**MFGE8, Lactadherin isoform a in Macaca mulatta [G7MYS0]**

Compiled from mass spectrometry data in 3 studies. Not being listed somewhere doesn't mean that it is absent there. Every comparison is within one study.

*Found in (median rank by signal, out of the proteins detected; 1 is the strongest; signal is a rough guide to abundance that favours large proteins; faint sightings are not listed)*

* aortic arch  no. 180 of 4800 (1 study)
* femoral artery  no. 160 of 3500 (1 study)
* seminal plasma  no. 120 of 1600 (1 study)
* carotid artery  no. 230 of 4500 (1 study)
* thyroid gland  no. 310 of 5000 (1 study)
* femoral vein  no. 360 of 3300 (1 study)
* spleen  no. 2000 of 6400 (1 study)
* pituitary gland  no. 2600 of 7200 (1 study)
* skin of back  no. 2200 of 5300 (1 study)
* fallopian tube  no. 2500 of 6400 (1 study)
* ovary  no. 2200 of 4400 (1 study)
* lung  no. 2700 of 6200 (1 study)
* facial skin  no. 2000 of 3400 (1 study)
* uterus  no. 2500 of 4800 (1 study)
* heart  no. 2200 of 3300 (1 study)
* adrenal gland  no. 3800 of 7100 (1 study)
* cecum  no. 3900 of 6500 (1 study)
* kidney  no. 3900 of 5900 (1 study)
* stomach  no. 4400 of 6600 (1 study)

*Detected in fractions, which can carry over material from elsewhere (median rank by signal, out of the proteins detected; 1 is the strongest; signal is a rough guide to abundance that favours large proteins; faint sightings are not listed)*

* amniotic fluid, depleted of abundant proteins  no. 300 of 1300 (1 study)

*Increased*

* aortic arch of female rhesus macaques | elderly (23-27 years) vs juvenile (3 years) | 26x (n=4)
* aortic arch of female rhesus macaques | elderly (23-27 years) vs young adult (7-8 years) | 8.2x (n=4)
* ovary of female rhesus macaques | elderly (23-27 years) vs juvenile (3 years) | 14x (n=4)

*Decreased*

* albumin-depleted amniotic fluid from pregnant rhesus macaques | gestation day 110 vs day 85 | 1.9x (n=7)
* albumin-depleted amniotic fluid from pregnant rhesus macaques | gestation day 135 vs day 85 | 2.5x (n=7)